# Homo sapiens PRDX5 – Peroxiredoxin-5, mitochondrial [P30044] (entries 1 to 281 of 1406)

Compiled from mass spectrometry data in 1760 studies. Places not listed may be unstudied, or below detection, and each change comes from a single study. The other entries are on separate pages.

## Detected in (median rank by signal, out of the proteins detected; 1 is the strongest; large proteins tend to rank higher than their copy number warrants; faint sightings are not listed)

* NCI-H660 cells  #23 of 9500 (1 study)
* air-liquid interface bronchial epithelial cultures (Homo sapiens with Rhinovirus C)  #15 of 1900 (1 study)
* OVSAHO cells  #26 of 5000 (1 study)
* colon goblet cells  #31 of 6800 (1 study)
* transplanted colon organoids  #29 of 4700 (1 study)
* liver metastasis  #43 of 7000 (1 study)
* HCC1937 cells  #37 of 4100 (1 study)
* colorectal adenoma  #42 of 5200 (2 studies, 37 to 47)
* CaOV3 cells  #42 of 5000 (1 study)
* low-grade serous ovarian carcinoma cell lines  #45 of 5500 (1 study)
* Panc 10.05 cells  #45 of 5500 (1 study)
* NCI-H292 cells  #29 of 2000 (1 study)
* endometrium  #42 of 4000 (1 study)
* SW1990 cells  #61 of 7000 (1 study)
* lung airway cells  #30 of 1500 (1 study)
* nasal epithelium ALI culture  #52 of 4300 (1 study)
* motor cortex  #45 of 3000 (1 study)
* iPSC-derived midbrain dopaminergic neurons  #68 of 6800 (2 studies, 60 to 77)
* skin organoid epidermis  #70 of 7100 (1 study)
* cultured adipocytes  #65 of 6000 (1 study)
* PEO1 cells  #67 of 6300 (1 study)
* leukemic stem/progenitor cells  #75 of 7800 (1 study)
* hepatocyte-like cells  #49 of 3300 (1 study)
* pancreatic cancer cell lines  #51 of 3500 (1 study)
* MDA-MB-415 cells  #55 of 4000 (1 study)
* nasal epithelium ALI culture (Homo sapiens with Severe acute respiratory syndrome coronavirus 2)  #58 of 4300 (1 study)
* TT cells  #83 of 8100 (1 study)
* intrahepatic cholangiocarcinoma cell lines  #51 of 2700 (1 study)
* nasopharyngeal swab (Homo sapiens with Severe acute respiratory syndrome coronavirus 2)  #11 of 100 (1 study)
* KURAMOCHI cells  #78 of 5100 (1 study)
* H292 cells  #47 of 1700 (1 study)
* SeAx cells  #72 of 3500 (1 study)
* mobilized peripheral blood CD34+ cells  #110 of 8300 (1 study)
* VCaP cells  #98 of 6300 (2 studies, 66 to 130)
* adrenal medulla  #61 of 2400 (1 study)
* tear fluid and conjunctival cells  #41 of 1100 (1 study)
* anterior lens capsule  #93 of 5500 (1 study)
* rectal cancer  #81 of 4000 (1 study)
* medulloblastoma  #110 of 7700 (2 studies, 100 to 120)
* LS1034 cells  #120 of 7900 (1 study)
* SW1463 cells  #120 of 8600 (1 study)
* thyroid  #59 of 1900 (3 studies, 54 to 340)
* H1299 cells  #120 of 7300 (3 studies, 58 to 280)
* hepatic progenitor cells  #79 of 3400 (1 study)
* induced neurons  #110 of 5900 (5 studies, 39 to 650)
* HGEK-16 gingival keratinocytes (Homo sapiens with Aggregatibacter aphrophilus)  #80 of 3300 (1 study)
* EBC-1 cells  #99 of 5000 (2 studies, 95 to 100)
* OPM-2 cells  #130 of 8100 (1 study)
* OVCAR-3 cells  #120 of 7300 (3 studies, 86 to 300)
* HGEK-16 gingival keratinocytes (Homo sapiens with Aggregatibacter actinomycetemcomitans)  #82 of 3300 (1 study)
* medulloblastoma tumor  #130 of 8300 (1 study)
* LP-1 cells  #130 of 8100 (1 study)
* thyroid gland  #91 of 4000 (3 studies, 91 to 92)
* gingival crevicular fluid (Homo sapiens with microbial community)  #72 of 2500 (1 study)
* IGROV1 cells  #100 of 5200 (1 study)
* cardiac organoids  #110 of 5200 (2 studies, 94 to 120)
* Merkel cell carcinoma xenograft tumor (Homo sapiens with Mus musculus)  #150 of 11000 (1 study)
* sensorimotor cortex  #84 of 3200 (1 study)
* epidermis of skin equivalent  #90 of 3700 (1 study)
* colorectal tumor  #95 of 4000 (5 studies, 69 to 200)
* jejunal enterocytes  #120 of 6200 (1 study)
* iPSC-derived dopaminergic neurons  #140 of 8800 (1 study)
* iPSC-derived neurons  #130 of 6800 (6 studies, 69 to 550)
* RPMI-8226 cells  #110 of 4900 (3 studies, 76 to 460)
* SK-MEL-239 cells  #110 of 4700 (1 study)
* small airway  #80 of 2600 (1 study)
* ocular surface  #63 of 1600 (1 study)
* brainstem  #100 of 4000 (1 study)
* middle temporal gyrus  #90 of 3200 (1 study)
* honeycomb cyst airway  #94 of 3500 (1 study)
* germinal vesicle oocytes  #120 of 6000 (1 study)
* endometrial organoids  #52 of 1100 (1 study)
* HGEK-16 gingival keratinocytes  #89 of 3100 (1 study)
* AsPC-1 cells  #100 of 4000 (3 studies, 68 to 140)
* intestinal organoid monolayers (Homo sapiens with microbial community)  #130 of 6300 (1 study)
* 2-cell embryo  #130 of 6100 (1 study)
* LGG275 astrocytoma cells  #120 of 5300 (1 study)
* adrenal gland  #130 of 6300 (3 studies, 110 to 170)
* lung adenocarcinoma  #120 of 4800 (2 studies, 100 to 130)
* HGEK-16 gingival keratinocytes (Homo sapiens with Aggregatibacter aphrophilus with Aggregatibacter actinomycetemcomitans)  #97 of 3300 (1 study)
* jejunal mucosa  #140 of 6400 (1 study)
* cardiac endothelial cells  #160 of 8400 (1 study)
* tear fluid  #78 of 2100 (8 studies, middle half 56 to 100)
* amygdala  #72 of 1700 (1 study)
* blood outgrowth endothelial cells  #160 of 8300 (1 study)
* MDA-MB-436 cells  #71 of 1600 (1 study)
* U-87 MG cells  #150 of 7400 (3 studies, 110 to 360)
* LX-2 cells  #150 of 7300 (2 studies, 110 to 200)
* femoral artery  #110 of 3600 (1 study)
* bronchoalveolar lavage fluid  #77 of 1800 (5 studies, 42 to 630)
* iPSC-derived astrocytes  #150 of 6800 (4 studies, 71 to 270)
* blood neutrophils  #110 of 3500 (10 studies, middle half 78 to 130)
* lung endothelial cells  #170 of 8500 (1 study)
* colon mucosa  #110 of 3700 (4 studies, 97 to 150)
* neutrophils  #99 of 2900 (5 studies, 90 to 140)
* liver endothelial cells  #170 of 8400 (1 study)
* medulla oblongata  #100 of 2900 (1 study)
* dermal interstitial fluid  #67 of 1300 (1 study)
* SCC-25 cells  #110 of 3300 (1 study)
* occipital cortex  #120 of 3800 (1 study)
* epidermal keratinocytes  #100 of 2900 (3 studies, 83 to 440)
* vertebra  #140 of 5700 (1 study)
* telencephalic organoids  #150 of 5900 (1 study)
* kidney endothelial cells  #180 of 8500 (1 study)
* cerebellum  #120 of 3700 (5 studies, 90 to 250)
* neurons  #150 of 5800 (1 study)
* right ventricle myocardium  #100 of 2600 (1 study)
* Capan-2 cells  #97 of 2400 (3 studies, 89 to 220)
* dorsolateral prefrontal cortex  #110 of 2800 (1 study)
* amnion  #92 of 2100 (1 study)
* OV231 cells  #170 of 7200 (1 study)
* A431 cells  #130 of 4400 (3 studies, 110 to 420)
* H441 cells  #180 of 7600 (3 studies, 170 to 980)
* NIH:OVCAR-3 cells  #140 of 4900 (1 study)
* prostate cancer organoids  #170 of 7100 (1 study)
* left ventricle  #150 of 5000 (5 studies, 120 to 170)
* high-grade glioma  #120 of 3500 (2 studies, 120 to 130)
* double-positive cells  #160 of 5800 (1 study)
* OV81.2 cells  #180 of 7200 (1 study)
* epithelial cells  #110 of 2900 (1 study)
* pancreatic islets  #140 of 4700 (3 studies, 65 to 940)
* ovarian tumor  #180 of 7300 (3 studies, 67 to 290)
* endothelial colony forming cells  #200 of 8300 (1 study)
* DU145 cells  #170 of 6200 (2 studies, 160 to 180)
* lymph node  #96 of 2000 (1 study)
* pluripotent stem cells  #160 of 5600 (1 study)
* OMM2.5 cells  #130 of 3400 (1 study)
* bone marrow mesenchymal stromal cells  #150 of 4800 (2 studies)
* SQ20B cells  #130 of 3200 (1 study)
* exocrine pancreas  #170 of 5800 (2 studies, 150 to 190)
* dermal microvascular endothelial cells  #180 of 6700 (2 studies, 110 to 250)
* alveolar type 2 epithelial cells  #110 of 2600 (1 study)
* glioblastoma tumor  #130 of 3100 (1 study)
* pancreatic cancer cells  #180 of 6300 (3 studies, 130 to 430)
* SK-BR-3 cells  #170 of 5600 (3 studies, 74 to 380)
* HCA2 fibroblasts  #100 of 2000 (1 study)
* sperm  #120 of 2600 (9 studies, middle half 74 to 130)
* KM12C cells  #190 of 6800 (1 study)
* BT-474 cells  #170 of 5800 (4 studies, 42 to 290)
* left atrium  #160 of 5300 (1 study)
* SK-MEL-2 cells  #180 of 6600 (1 study)
* JHOC-5 cells  #190 of 6900 (2 studies, 130 to 250)
* COR-L24 cells  #210 of 8500 (1 study)
* right atrial appendage  #150 of 3900 (1 study)
* teratoma  #140 of 3400 (1 study)
* NT2 cells  #180 of 6100 (2 studies, 180 to 190)
* esophagus  #140 of 3400 (5 studies, 100 to 560)
* SK-OV-3 cells  #140 of 3400 (6 studies, 48 to 480)
* lentoid bodies  #220 of 8700 (1 study)
* differentiated neurons  #140 of 3200 (1 study)
* AML blasts  #180 of 5800 (2 studies, 170 to 200)
* substantia nigra  #140 of 3200 (4 studies, 75 to 360)
* NCI-H838 cells  #140 of 3100 (1 study)
* RCC4 cells  #190 of 6300 (1 study)
* parietal cortex  #150 of 3700 (1 study)
* jejunal enteroids  #200 of 6700 (1 study)
* colon organoids  #140 of 3300 (3 studies, 54 to 230)
* intestinal epithelial cell monolayers  #180 of 5500 (1 study)
* colon  #130 of 2700 (11 studies, middle half 120 to 260)
* cerebral organoids  #180 of 5400 (9 studies, middle half 160 to 240)
* skin tumor  #150 of 3500 (2 studies, 130 to 160)
* upper respiratory tract swabs (Homo sapiens with Severe acute respiratory syndrome coronavirus 2)  #86 of 1200 (1 study)
* frontal cortex  #150 of 3500 (6 studies, 60 to 240)
* aortic smooth muscle cells  #180 of 5300 (1 study)
* brain  #160 of 3800 (7 studies, 35 to 200)
* bone marrow  #160 of 3800 (2 studies, 120 to 180)
* A2780 cells  #200 of 6100 (4 studies, 120 to 390)
* granulosa cells  #160 of 4000 (4 studies, 120 to 270)
* PC-3 cells  #190 of 5800 (10 studies, middle half 98 to 250)
* Panc-1 cells  #190 of 5300 (9 studies, middle half 160 to 240)
* lung tumor  #180 of 4700 (5 studies, 140 to 500)
* bronchial epithelial cells (Homo sapiens with Severe acute respiratory syndrome-related coronavirus)  #190 of 5400 (1 study)
* occipital artery  #170 of 4200 (1 study)
* stem cell-derived islets  #180 of 4700 (1 study)
* brain endothelial cells  #240 of 8500 (1 study)
* paraganglioma  #160 of 3500 (1 study)
* kidney tubulointerstitium  #220 of 6800 (1 study)
* interventricular septum  #200 of 5400 (1 study)
* peripheral blood mononuclear cells  #210 of 5900 (5 studies, 160 to 1400)
* coronary artery smooth muscle cells  #160 of 3600 (2 studies, 140 to 190)
* olfactory neuroepithelial cells  #150 of 2900 (1 study)
* synovial fibroblasts  #130 of 2200 (3 studies, 82 to 150)
* HK-2 cells  #190 of 4600 (2 studies, 70 to 300)
* HEL cells  #200 of 5500 (1 study)
* brown adipocytes  #150 of 3100 (1 study)
* left ventricle myocardium  #140 of 2700 (3 studies, 77 to 550)
* cortical neurons  #130 of 2200 (1 study)
* MEG-01 cells  #240 of 7300 (2 studies, 190 to 290)
* meningioma  #94 of 1100 (3 studies, 67 to 120)
* olfactory mucosa  #170 of 3300 (1 study)
* AML cells  #220 of 5800 (4 studies, 93 to 710)
* induced hepatocytes  #220 of 5900 (1 study)
* temporal cortex  #200 of 4800 (2 studies, 180 to 220)
* esophageal epithelium  #150 of 2500 (1 study)
* cardiac microtissue  #170 of 3300 (1 study)
* DLD-1 cells  #190 of 4200 (8 studies, middle half 170 to 220)
* LNCaP cells  #210 of 5000 (8 studies, middle half 170 to 240)
* gingival fibroblasts (Homo sapiens with Human alphaherpesvirus 1)  #210 of 5200 (1 study)
* iPSC-derived retinal pigment epithelium  #260 of 7600 (1 study)
* LPS141 cells  #240 of 6600 (1 study)
* Purkinje cells  #170 of 3400 (1 study)
* cultured cancer cells  #270 of 8300 (1 study)
* cholangiocytes  #260 of 7500 (1 study)
* valve interstitial cells  #260 of 7600 (1 study)
* bronchial epithelial cells (Homo sapiens with Severe acute respiratory syndrome coronavirus 2)  #220 of 5400 (1 study)
* peripheral blood leukemia cells  #220 of 5600 (3 studies, 200 to 300)
* aortic valve  #190 of 3800 (1 study)
* hESC-derived organoids  #260 of 7200 (1 study)
* HMC3 cells  #270 of 8100 (2 studies, 140 to 400)
* testicular peritubular cells  #150 of 2600 (2 studies, 86 to 220)
* heart left ventricle  #170 of 3100 (5 studies, 98 to 270)
* hippocampal graft (Homo sapiens with Mus musculus)  #270 of 7600 (1 study)
* temporal lobe  #190 of 3800 (1 study)
* dentate gyrus  #220 of 4900 (1 study)
* ES-2 cells  #210 of 4800 (1 study)
* olfactory bulb  #170 of 3000 (2 studies, 150 to 190)
* lung  #180 of 3200 (10 studies, middle half 150 to 190)
* chronic lymphocytic leukemia cells  #190 of 3800 (3 studies, 78 to 290)
* HaCaT cells  #150 of 2300 (10 studies, middle half 120 to 230)
* LM3 cells  #230 of 5300 (1 study)
* pelvis  #230 of 5400 (1 study)
* primary hepatocytes  #220 of 4900 (3 studies, 200 to 240)
* GAMG cells  #260 of 7000 (2 studies, 260 to 270)
* NCI-H2030 cells  #240 of 5600 (2 studies, 130 to 340)
* hCMEC/D3 cells  #230 of 5500 (2 studies, 110 to 360)
* cancer-associated fibroblasts  #260 of 6700 (2 studies, 89 to 430)
* bronchial epithelial cells  #190 of 3700 (3 studies, 170 to 490)
* iPSC-derived cardiomyocytes  #220 of 4600 (8 studies, middle half 120 to 410)
* KGN cells  #200 of 4100 (3 studies, 72 to 400)
* head and neck squamous cell carcinoma tumor  #310 of 9200 (1 study)
* temporal artery  #210 of 4200 (1 study)
* Huh-7 Lunet cells  #170 of 2700 (1 study)
* melanoma  #280 of 7300 (3 studies, 170 to 710)
* MM.1S cells  #240 of 5600 (8 studies, middle half 200 to 450)
* pancreatic ductal adenocarcinoma xenograft (Homo sapiens with Mus musculus)  #170 of 2800 (1 study)
* WaGa cells (Homo sapiens with Merkel cell polyomavirus)  #210 of 4200 (1 study)
* Caki-1 cells  #150 of 2200 (3 studies, 84 to 850)
* cerebral cortex  #220 of 4600 (6 studies, 90 to 450)
* blastocyst  #250 of 5800 (1 study)
* limbal epithelial stem cells  #210 of 4100 (1 study)
* kidney organoids  #210 of 3800 (2 studies, 49 to 360)
* naive T cells  #240 of 5400 (1 study)
* LS174T cells  #230 of 4700 (2 studies, 85 to 380)
* choroid plexus organoids  #270 of 6300 (1 study)
* PNT1A cells  #250 of 5300 (1 study)
* CHLA-266 cells  #180 of 2700 (1 study)
* T2 cells  #240 of 4700 (1 study)
* tumor interstitial fluid  #130 of 1400 (2 studies, 120 to 130)
* A375R cells  #260 of 5600 (1 study)
* ileum  #210 of 3500 (1 study)
* neural progenitor cells  #260 of 5700 (5 studies, 140 to 640)
* LN-229 cells  #160 of 2000 (2 studies, 110 to 200)
* CD34+ hematopoietic stem/progenitor cells  #290 of 7000 (1 study)
* aortic endothelial cells  #270 of 6100 (2 studies, 220 to 330)
* peripheral blood AML blasts  #260 of 5500 (1 study)
* Huh7 cells  #300 of 7200 (11 studies, middle half 170 to 660)
* kidney  #180 of 2700 (10 studies, middle half 160 to 240)
* colorectal cancer organoids  #240 of 4600 (4 studies, 180 to 340)
* tonsil  #210 of 3600 (2 studies)
* keratinocytes  #230 of 4100 (6 studies, 110 to 450)
* KM12SM cells  #290 of 6700 (1 study)
* Hs 766T cells  #180 of 2400 (2 studies, 130 to 220)
* KCNR cells  #340 of 8700 (1 study)
* iPSC-derived microglia  #250 of 4800 (4 studies, 98 to 330)
* MKL-1 cells (Homo sapiens with Merkel cell polyomavirus)  #220 of 3900 (1 study)
* iPSC-derived macrophages  #240 of 4500 (4 studies, 160 to 280)
* HepaRG cells  #170 of 2200 (3 studies, 64 to 220)
* A431/CCKBR cells  #220 of 3500 (1 study)
* monocyte-derived mature dendritic cells  #230 of 3900 (1 study)
* hippocampus  #230 of 4100 (4 studies, 170 to 2500)
* pancreatic tumor epithelium  #200 of 3200 (1 study)
* lung alveoli  #150 of 1700 (1 study)
* enteroids  #290 of 6300 (1 study)
* HUVEC-CS cells  #280 of 5900 (1 study)
* dermal fibroblasts  #270 of 5300 (10 studies, middle half 190 to 320)
* SH-SY5Y cells  #310 of 7100 (16 studies, middle half 160 to 530)
* placenta  #150 of 1600 (3 studies, 79 to 300)
* pancreas  #220 of 3600 (6 studies, 28 to 330)
* low-density neutrophils  #210 of 3200 (1 study)
* SU-DIPGXIII cells  #190 of 2600 (1 study)
* HepG2 cells  #290 of 6000 (20 studies, middle half 190 to 360)